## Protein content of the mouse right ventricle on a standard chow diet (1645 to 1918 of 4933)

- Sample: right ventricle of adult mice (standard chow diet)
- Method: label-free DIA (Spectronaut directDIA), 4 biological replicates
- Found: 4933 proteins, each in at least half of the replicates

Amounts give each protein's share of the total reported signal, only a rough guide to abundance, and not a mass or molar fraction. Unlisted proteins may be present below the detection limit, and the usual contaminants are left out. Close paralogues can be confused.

| gene | protein name | share (ppm) | seen in |
| --- | --- | --- | --- |
| Capg | Capping actin protein, gelsolin like | 19 | 4/4 |
| Arf4 | ADP-ribosylation factor 4 | 19 | 4/4 |
| Rrad | GTP-binding protein RAD | 19 | 4/4 |
| Sugt1 | Protein SGT1 homolog | 19 | 4/4 |
| Gls | Glutaminase kidney isoform, mitochondrial | 19 | 4/4 |
| Nnt | NAD(P) transhydrogenase, mitochondrial | 19 | 4/4 |
| Mypn | Myopalladin | 19 | 4/4 |
| Nbr1 | Next to BRCA1 gene 1 protein | 19 | 4/4 |
| Mapk14 | Mitogen-activated protein kinase 14 | 19 | 4/4 |
| Tsg101 | Tumor susceptibility gene 101 protein | 19 | 4/4 |
| Pcyt2 | Ethanolamine-phosphate cytidylyltransferase | 19 | 4/4 |
| G3bp1 | Ras GTPase-activating protein-binding protein 1 | 19 | 4/4 |
| Adamtsl5 | ADAMTS-like 5 | 19 | 4/4 |
| Npepl1 | Probable aminopeptidase NPEPL1 | 18 | 4/4 |
| Eif4e | Eukaryotic translation initiation factor 4E | 18 | 4/4 |
| Mrpl1 | Large ribosomal subunit protein uL1m | 18 | 4/4 |
| Eif3j1 | Eukaryotic translation initiation factor 3 subunit J-A | 18 | 4/4 |
| Ptgds | Prostaglandin-H2 D-isomerase | 18 | 4/4 |
| Efemp1 | EGF-containing fibulin-like extracellular matrix protein 1 | 18 | 4/4 |
| Ciapin1 | Anamorsin | 18 | 4/4 |
| Isyna1 | Inositol-3-phosphate synthase 1 | 18 | 4/4 |
| Uso1 | General vesicular transport factor p115 | 18 | 4/4 |
| Cops2 | COP9 signalosome complex subunit 2 | 18 | 4/4 |
| Ddx39b | Spliceosome RNA helicase Ddx39b | 18 | 4/4 |
| Khdrbs3 | KH domain-containing, RNA-binding, signal transduction-associated protein 3 | 18 | 4/4 |
| Fsd2 | Fibronectin type III and SPRY domain-containing protein 2 | 18 | 4/4 |
| Snrnp70 | U1 small nuclear ribonucleoprotein 70 kDa | 18 | 4/4 |
| Jph2 | Junctophilin-2 | 18 | 4/4 |
| Nsf | Vesicle-fusing ATPase | 18 | 4/4 |
| Timm23 | Translocase of inner mitochondrial membrane 23 | 18 | 4/4 |
| Cd47 | Leukocyte surface antigen CD47 | 18 | 4/4 |
| Surf1 | Surfeit locus protein 1 | 18 | 4/4 |
| Mrpl53 | Large ribosomal subunit protein mL53 | 18 | 4/4 |
| Mat2a | S-adenosylmethionine synthase isoform type-2 | 18 | 4/4 |
| Edf1 | Endothelial differentiation-related factor 1 | 18 | 4/4 |
| Dynll1 | Dynein light chain 1, cytoplasmic | 18 | 4/4 |
| Col5a3 | Collagen type V alpha 3 chain | 18 | 4/4 |
| Ndufaf7 | Protein arginine methyltransferase NDUFAF7, mitochondrial | 18 | 4/4 |
| Ipo5 | Importin-5 | 18 | 4/4 |
| Pex19 | Peroxisomal biogenesis factor 19 | 18 | 4/4 |
| Rbmxl1 | RNA binding motif protein, X-linked-like-1 | 18 | 4/4 |
| Mycbp | c-Myc-binding protein | 18 | 4/4 |
| Rbbp7 | Histone-binding protein RBBP7 | 18 | 4/4 |
| Lsm3 | U6 snRNA-associated Sm-like protein LSm3 | 18 | 4/4 |
| Postn | Periostin | 18 | 4/4 |
| Mpv17 | Mitochondrial inner membrane protein Mpv17 | 18 | 4/4 |
| Eif3e | Eukaryotic translation initiation factor 3 subunit E | 18 | 4/4 |
| Set | Protein SET | 18 | 4/4 |
| Capns1 | Calpain small subunit 1 | 18 | 4/4 |
| Eif3d | Eukaryotic translation initiation factor 3 subunit D | 18 | 4/4 |
| Diablo | Diablo IAP-binding mitochondrial protein | 18 | 4/4 |
| Eif3g | Eukaryotic translation initiation factor 3 subunit G | 18 | 4/4 |
| Srprb | Signal recognition particle receptor subunit beta | 18 | 4/4 |
| Ralb | Ras-related protein Ral-B | 18 | 4/4 |
| Sec24c | SEC24 homolog C, COPII coat complex component | 18 | 4/4 |
| Ufc1 | Ubiquitin-fold modifier-conjugating enzyme 1 | 18 | 4/4 |
| Add1 | Alpha-adducin | 18 | 4/4 |
| Tars2 | Threonine--tRNA ligase, mitochondrial | 18 | 4/4 |
| Kras | GTPase KRas | 18 | 4/4 |
| Mecp2 | Methyl-CpG-binding protein 2 | 18 | 4/4 |
| Gnaq | Guanine nucleotide-binding protein G(q) subunit alpha | 18 | 4/4 |
| Pdxk | Pyridoxal kinase | 18 | 4/4 |
| Capn1 | Calpain-1 catalytic subunit | 18 | 4/4 |
| Ecpas | Proteasome adapter and scaffold protein ECM29 | 18 | 4/4 |
| Ppp1r2 | Protein phosphatase inhibitor 2 | 18 | 4/4 |
| Gpsm1 | G-protein-signaling modulator 1 | 18 | 4/4 |
| Lama5 | Laminin subunit alpha-5 | 18 | 4/4 |
| Hp | Haptoglobin | 18 | 4/4 |
| Thy1 | Thy-1 membrane glycoprotein | 18 | 4/4 |
| Akr1e2 | 1,5-anhydro-D-fructose reductase | 17 | 4/4 |
| Atp6v1a | V-type proton ATPase catalytic subunit A | 17 | 4/4 |
| Usp5 | Ubiquitin carboxyl-terminal hydrolase 5 | 17 | 4/4 |
| Tmed5 | Transmembrane emp24 domain-containing protein 5 | 17 | 4/4 |
| Tiprl | TIP41-like protein | 17 | 4/4 |
| Abce1 | ATP-binding cassette sub-family E member 1 | 17 | 4/4 |
| Mrps10 | Small ribosomal subunit protein uS10m | 17 | 4/4 |
| Cab39 | Calcium-binding protein 39 | 17 | 4/4 |
| Prkaca | cAMP-dependent protein kinase catalytic subunit alpha | 17 | 4/4 |
| Txndc12 | Thioredoxin domain-containing protein 12 | 17 | 4/4 |
| Tmt1a | Methyltransferase like 7A1 | 17 | 4/4 |
| Nars1 | Asparagine--tRNA ligase, cytoplasmic | 17 | 4/4 |
| Arpc1a | Actin-related protein 2/3 complex subunit 1A | 17 | 4/4 |
| Rpn2 | Dolichyl-diphosphooligosaccharide--protein glycosyltransferase subunit 2 | 17 | 4/4 |
| Erp44 | Endoplasmic reticulum resident protein 44 | 17 | 4/4 |
| H1-1 | Histone H1.1 | 17 | 4/4 |
| Gm20547 | Complement C2 | 17 | 4/4 |
| Eif4g2 | Eukaryotic translation initiation factor 4 gamma 2 | 17 | 4/4 |
| Rbm14 | RNA-binding protein 14 | 17 | 4/4 |
| Usp9x | Ubiquitin carboxyl-terminal hydrolase 9X | 17 | 4/4 |
| 2310061I04Rik | RIKEN cDNA 2310061I04 gene | 17 | 4/4 |
| Naa15 | N(alpha)-acetyltransferase 15, NatA auxiliary subunit | 17 | 4/4 |
| Pdcd6 | Programmed cell death protein 6 | 17 | 4/4 |
| Psma4 | Proteasome subunit alpha type-4 | 17 | 4/4 |
| Crkl | Crk-like protein | 17 | 4/4 |
| Caprin1 | Caprin-1 | 17 | 4/4 |
| Lypla2 | Acyl-protein thioesterase 2 | 17 | 4/4 |
| Kank2 | KN motif and ankyrin repeat domain-containing protein 2 | 17 | 4/4 |
| Ap2a1 | AP-2 complex subunit alpha-1 | 17 | 4/4 |
| Ca3 | Carbonic anhydrase 3 | 17 | 4/4 |
| Btf3 | Transcription factor BTF3 | 17 | 4/4 |
| Tmem177 | Transmembrane protein 177 | 17 | 4/4 |
| Efhd2 | EF hand domain containing 2 | 17 | 4/4 |
| Spg7 | Mitochondrial inner membrane m-AAA protease component paraplegin | 17 | 4/4 |
| Adprh | ADP-ribosylhydrolase ARH1 | 17 | 4/4 |
| Hdhd5 | Haloacid dehalogenase-like hydrolase domain-containing 5 | 17 | 4/4 |
| Ddb1 | DNA damage-binding protein 1 | 17 | 4/4 |
| Abraxas2 | BRISC complex subunit Abraxas 2 | 17 | 4/4 |
| Coa6 | Cytochrome c oxidase assembly factor 6 homolog | 17 | 4/4 |
| Aldh1l1 | Cytosolic 10-formyltetrahydrofolate dehydrogenase | 17 | 4/4 |
| Erp29 | Endoplasmic reticulum resident protein 29 | 17 | 4/4 |
| Ewsr1 | RNA-binding protein EWS | 17 | 4/4 |
| Hmgn2 | Non-histone chromosomal protein HMG-17 | 17 | 4/4 |
| Nadk2 | NAD kinase 2, mitochondrial | 17 | 4/4 |
| Mrps15 | Small ribosomal subunit protein uS15m | 17 | 4/4 |
| Acy1 | Aminoacylase-1 | 17 | 4/4 |
| Mrps35 | Mitochondrial ribosomal protein S35 | 17 | 4/4 |
| Sox13 | Transcription factor SOX-13 | 17 | 3/4 |
| Gstt1 | Glutathione S-transferase theta-1 | 17 | 4/4 |
| Acy3 | N-acyl-aromatic-L-amino acid amidohydrolase (carboxylate-forming) | 17 | 4/4 |
| Mars2 | Methionine--tRNA ligase, mitochondrial | 17 | 4/4 |
| Snd1 | Staphylococcal nuclease domain-containing protein 1 | 17 | 4/4 |
| Cops7a | COP9 signalosome complex subunit 7a | 17 | 4/4 |
| Rdh13 | Retinol dehydrogenase 13 | 17 | 4/4 |
| Ostf1 | Osteoclast-stimulating factor 1 | 17 | 4/4 |
| Mff | Mitochondrial fission factor | 17 | 4/4 |
| Entpd1 | Ectonucleoside triphosphate diphosphohydrolase 1 | 17 | 4/4 |
| Ehd3 | EH domain-containing protein 3 | 17 | 4/4 |
| Kpna3 | Importin subunit alpha-4 | 17 | 4/4 |
| Cr1l | Complement component receptor 1-like protein | 17 | 4/4 |
| Rnpep | Aminopeptidase B | 17 | 4/4 |
| Purb | Transcriptional regulator protein Pur-beta | 17 | 4/4 |
| Ppt1 | Palmitoyl-protein thioesterase 1 | 16 | 4/4 |
| Ptms | Parathymosin | 16 | 4/4 |
| Eif4a3 | Eukaryotic initiation factor 4A-III | 16 | 4/4 |
| Rabggta | Geranylgeranyl transferase type-2 subunit alpha | 16 | 4/4 |
| Prune1 | Exopolyphosphatase PRUNE1 | 16 | 4/4 |
| Sh3bp5 | SH3 domain-binding protein 5 | 16 | 4/4 |
| Pnkd | Probable thioesterase PNKD | 16 | 4/4 |
| Flot2 | Flotillin-2 | 16 | 4/4 |
| Eif2a | Eukaryotic translation initiation factor 2A | 16 | 4/4 |
| Eif3b | Eukaryotic translation initiation factor 3 subunit B | 16 | 4/4 |
| Sec22b | Vesicle-trafficking protein SEC22b | 16 | 4/4 |
| Ube3a | Ubiquitin-protein ligase E3A | 16 | 4/4 |
| Parva | Alpha-parvin | 16 | 4/4 |
| Arcn1 | Coatomer subunit delta | 16 | 4/4 |
| Lsmem2 | Leucine-rich single-pass membrane protein 2 | 16 | 4/4 |
| Cbr2 | Carbonyl reductase [NADPH] 2 | 16 | 4/4 |
| Actbl2 | Beta-actin-like protein 2 | 16 | 4/4 |
| Alyref | THO complex subunit 4 | 16 | 4/4 |
| Bnip1 | Vesicle transport protein SEC20 | 16 | 4/4 |
| Rheb | GTP-binding protein Rheb | 16 | 4/4 |
| Glg1 | Golgi apparatus protein 1 | 16 | 4/4 |
| Prph | Peripherin | 16 | 4/4 |
| Tnni3k | Serine/threonine-protein kinase TNNI3K | 16 | 4/4 |
| Gss | Glutathione synthetase | 16 | 4/4 |
| Ppbp | Chemokine subfamily B Cys-X-Cys | 16 | 4/4 |
| Ehhadh | Peroxisomal bifunctional enzyme | 16 | 4/4 |
| Scrn3 | Secernin-3 | 16 | 4/4 |
| Myh11 | Myosin-11 | 16 | 4/4 |
| Snap23 | Synaptosomal-associated protein 23 | 16 | 4/4 |
| Ppp5c | Serine/threonine-protein phosphatase 5 | 16 | 4/4 |
| Pfdn6 | Prefoldin subunit 6 | 16 | 4/4 |
| Eif3l | Eukaryotic translation initiation factor 3 subunit L | 16 | 4/4 |
| Tacc2 | Transforming, acidic coiled-coil containing protein 2 | 16 | 4/4 |
| Copb1 | Coatomer subunit beta | 16 | 4/4 |
| Mtif2 | Translation initiation factor IF-2, mitochondrial | 16 | 4/4 |
| Hras | GTPase HRas | 16 | 4/4 |
| Eif3i | Eukaryotic translation initiation factor 3 subunit I | 16 | 4/4 |
| U2af2 | Splicing factor U2AF 65 kDa subunit | 16 | 4/4 |
| Ganab | Neutral alpha-glucosidase AB | 16 | 4/4 |
| Pfn2 | Profilin-2 | 16 | 4/4 |
| Ighm | Immunoglobulin heavy constant mu | 16 | 4/4 |
| Rrbp1 | Ribosome-binding protein 1 | 16 | 4/4 |
| Entpd2 | Ectonucleoside triphosphate diphosphohydrolase 2 | 16 | 4/4 |
| Iah1 | Isoamyl acetate-hydrolyzing esterase 1 homolog | 16 | 4/4 |
| Ubl4a | Ubiquitin-like protein 4A | 16 | 4/4 |
| Manf | Mesencephalic astrocyte-derived neurotrophic factor | 16 | 4/4 |
| Eif3h | Eukaryotic translation initiation factor 3 subunit H | 16 | 4/4 |
| Prkab2 | 5'-AMP-activated protein kinase subunit beta-2 | 16 | 4/4 |
| Tmed2 | Transmembrane emp24 domain-containing protein 2 | 16 | 4/4 |
| Rnf114 | E3 ubiquitin-protein ligase RNF114 | 16 | 4/4 |
| Cnpy2 | Protein canopy homolog 2 | 16 | 4/4 |
| Eps15l1 | Epidermal growth factor receptor substrate 15-like 1 | 16 | 4/4 |
| Gda | Guanine deaminase | 16 | 4/4 |
| Atp6v0d1 | V-type proton ATPase subunit d 1 | 16 | 4/4 |
| Ly6c1 | Lymphocyte antigen 6C1 | 16 | 4/4 |
| Ltbp4 | Latent-transforming growth factor beta-binding protein 4 | 16 | 4/4 |
| Itih4 | Inter alpha-trypsin inhibitor, heavy chain 4 | 16 | 4/4 |
| Lactb | Serine beta-lactamase-like protein LACTB, mitochondrial | 16 | 4/4 |
| Tcp1 | T-complex protein 1 subunit alpha | 16 | 4/4 |
| Lars1 | Leucine--tRNA ligase, cytoplasmic | 16 | 4/4 |
| Mrpl49 | Large ribosomal subunit protein mL49 | 16 | 4/4 |
| Tmx3 | Protein disulfide-isomerase TMX3 | 16 | 4/4 |
| Hnrnpdl | Heterogeneous nuclear ribonucleoprotein D-like | 15 | 4/4 |
| Nucb1 | Nucleobindin-1 | 15 | 4/4 |
| Dad1 | Dolichyl-diphosphooligosaccharide--protein glycosyltransferase subunit DAD1 | 15 | 4/4 |
| Inmt | Indolethylamine N-methyltransferase | 15 | 4/4 |
| Cops6 | COP9 signalosome complex subunit 6 | 15 | 4/4 |
| Fitm2 | Acyl-coenzyme A diphosphatase FITM2 | 15 | 4/4 |
| Sfxn3 | Sideroflexin-3 | 15 | 4/4 |
| Pxdn | Peroxidasin homolog | 15 | 4/4 |
| Rps17 | Small ribosomal subunit protein eS17 | 15 | 4/4 |
| Ceacam1 | Cell adhesion molecule CEACAM1 | 15 | 4/4 |
| Nedd4 | E3 ubiquitin-protein ligase NEDD4 | 15 | 4/4 |
| Galk1 | Galactokinase | 15 | 4/4 |
| H2-K1 | H-2 class I histocompatibility antigen, K-B alpha chain | 15 | 4/4 |
| Mrps31 | Small ribosomal subunit protein mS31 | 15 | 4/4 |
| Gspt1 | Eukaryotic peptide chain release factor GTP-binding subunit ERF3A | 15 | 4/4 |
| Blvrb | Flavin reductase (NADPH) | 15 | 4/4 |
| Abhd10 | Palmitoyl-protein thioesterase ABHD10, mitochondrial | 15 | 4/4 |
| Timm29 | Mitochondrial import inner membrane translocase subunit Tim29 | 15 | 4/4 |
| Mrpl34 | Large ribosomal subunit protein bL34m | 15 | 4/4 |
| Ccdc51 | Mitochondrial potassium channel | 15 | 4/4 |
| Coro1b | Coronin-1B | 15 | 4/4 |
| Wbp2 | WW domain-binding protein 2 | 15 | 4/4 |
| Ppp1cc | Serine/threonine-protein phosphatase PP1-gamma catalytic subunit | 15 | 4/4 |
| Cox15 | Heme A synthase COX15 | 15 | 4/4 |
| Tm9sf2 | Transmembrane 9 superfamily member 2 | 15 | 4/4 |
| Snx5 | Sorting nexin-5 | 15 | 4/4 |
| Aoc3 | Amine oxidase [copper-containing] 3 | 15 | 4/4 |
| Gpc4 | Glypican-4 | 15 | 4/4 |
| Epb41 | Protein 4.1 | 15 | 4/4 |
| Ilkap | Integrin-linked kinase-associated serine/threonine phosphatase 2C | 15 | 4/4 |
| Mlec | Malectin | 15 | 4/4 |
| Uqcc1 | Ubiquinol-cytochrome c reductase complex assembly factor 1 | 15 | 4/4 |
| Lrrfip2 | Leucine-rich repeat flightless-interacting protein 2 | 15 | 4/4 |
| Prodh | Proline dehydrogenase 1, mitochondrial | 15 | 4/4 |
| Sars2 | Serine--tRNA ligase, mitochondrial | 15 | 4/4 |
| Znf512 | Zinc finger protein 512 | 15 | 4/4 |
| Hsp90b1 | Endoplasmin | 15 | 4/4 |
| Armc1 | Armadillo repeat-containing protein 1 | 15 | 4/4 |
| Mrps9 | Small ribosomal subunit protein uS9m | 15 | 4/4 |
| Sms | Spermine synthase | 15 | 4/4 |
| Strap | Serine-threonine kinase receptor-associated protein | 15 | 4/4 |
| Lsm4 | U6 snRNA-associated Sm-like protein LSm4 | 15 | 4/4 |
| Hspa1b | Heat shock 70 kDa protein 1B | 15 | 4/4 |
| Picalm | Phosphatidylinositol-binding clathrin assembly protein | 15 | 4/4 |
| Spta1 | Spectrin alpha chain, erythrocytic 1 | 15 | 4/4 |
| Impdh1 | Inosine-5'-monophosphate dehydrogenase 1 | 15 | 4/4 |
| Dctn3 | Dynactin subunit 3 | 15 | 4/4 |
| Nptn | Neuroplastin | 15 | 4/4 |
| Ykt6 | Synaptobrevin homolog YKT6 | 15 | 4/4 |
| Agrn | Agrin | 15 | 4/4 |
| Eif5 | Eukaryotic translation initiation factor 5 | 15 | 4/4 |
| Ccdc127 | Coiled-coil domain-containing protein 127 | 15 | 4/4 |
| Erlin2 | Erlin-2 | 15 | 4/4 |
| Cul2 | Cullin-2 | 15 | 4/4 |
| B2m | Beta-2-microglobulin | 15 | 4/4 |
| Apmap | Adipocyte plasma membrane-associated protein | 15 | 4/4 |
| Cap1 | Adenylyl cyclase-associated protein 1 | 15 | 4/4 |
| Camk1 | Calcium/calmodulin-dependent protein kinase type 1 | 15 | 4/4 |
| Minpp1 | Multiple inositol polyphosphate phosphatase 1 | 15 | 4/4 |
| Sypl1 | Synaptophysin-like protein 1 | 14 | 4/4 |
| Rps24 | Small ribosomal subunit protein eS24 | 14 | 4/4 |
| Nans | N-acetylneuraminate-9-phosphate synthase | 14 | 4/4 |
| Nt5dc3 | 5'-nucleotidase domain-containing protein 3 | 14 | 4/4 |
| Lamtor5 | Ragulator complex protein LAMTOR5 | 14 | 4/4 |
| Cyp4b1 | Cytochrome P450 4B1 | 14 | 4/4 |
| Atp6v1g1 | V-type proton ATPase subunit G 1 | 14 | 4/4 |
| Echdc1 | Ethylmalonyl-CoA decarboxylase | 14 | 4/4 |
| Fmc1 | Protein FMC1 homolog | 14 | 4/4 |
| Abhd14b | Putative protein-lysine deacylase ABHD14B | 14 | 4/4 |
| Rbbp9 | Serine hydrolase RBBP9 | 14 | 4/4 |
| Rcsd1 | CapZ-interacting protein | 14 | 4/4 |
| Pakap | PALM2-AKAP2 fusion protein | 14 | 4/4 |
| Cma1 | Chymase | 14 | 4/4 |
| Clptm1 | Putative lipid scramblase CLPTM1 | 14 | 4/4 |
| Smtn | Smoothelin | 14 | 4/4 |
| Npc2 | NPC intracellular cholesterol transporter 2 | 14 | 4/4 |
| Hint3 | Adenosine 5'-monophosphoramidase HINT3 | 14 | 4/4 |
| Rbx1 | E3 ubiquitin-protein ligase RBX1 | 14 | 4/4 |
| Sec31a | Protein transport protein Sec31A | 14 | 4/4 |
| Igkv6-17 | Immunoglobulin kappa variable 6-17 | 14 | 4/4 |
| Pak2 | Serine/threonine-protein kinase PAK 2 | 14 | 4/4 |